**Homo sapiens TSGA10 – Testis-specific gene 10 protein**

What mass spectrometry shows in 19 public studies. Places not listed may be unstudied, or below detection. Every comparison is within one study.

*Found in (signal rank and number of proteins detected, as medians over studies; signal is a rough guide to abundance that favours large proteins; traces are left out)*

• sperm  #260 of 2600 (9 studies, middle half 150 to 1200)
• nasal epithelium ALI culture  #390 of 4300 (1 study)
• nasal epithelium ALI culture (Homo sapiens with Severe acute respiratory syndrome coronavirus 2)  #400 of 4300 (1 study)
• bronchial epithelial cells  #440 of 3700 (1 study)
• air-liquid interface bronchial epithelial cultures (Homo sapiens with Rhinovirus C)  #810 of 1900 (1 study)
• small airway  #1100 of 2600 (1 study)
• bronchoalveolar lavage fluid  #1500 of 4600 (1 study)
• honeycomb cyst airway  #2200 of 3500 (1 study)

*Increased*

• human ASC/TERT1 adipose-derived mesenchymal stem cells carrying an empty vector; osteogenic induction for 14 days vs growth medium (day 0), mock control cells: 2.3-fold (n=3)
• human RC-K8 lymphoma cell clones; ZNF217 knockout vs wild type: 1.9-fold (n=4)

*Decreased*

• laser-microdissected epithelial cells from human fallopian tube lesions and high-grade serous carcinoma; STIL vs FOXJ1-negative epithelium: 5.8-fold (n=8)
• early-stage non-small cell lung cancer tumours; large cell carcinoma vs adenocarcinoma: 1.6-fold (n=22)

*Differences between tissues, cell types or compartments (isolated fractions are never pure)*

• laser-microdissected epithelial cells from human fallopian tube lesions and high-grade serous carcinoma; FOXJ1-positive vs FOXJ1-negative epithelium: 4.2-fold higher (n=25)

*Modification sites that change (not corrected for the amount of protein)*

• S13 phosphorylation (Q9BZW7): human NCI-H358 lung cancer cells; MRTX1257 (72 h) vs DMSO: 1.6-fold higher (n=4)
• S13 phosphorylation (Q9BZW7): human MIA PaCa-2 pancreatic cancer cells; MRTX1257 (24 h) vs DMSO: 2.3-fold higher (n=4)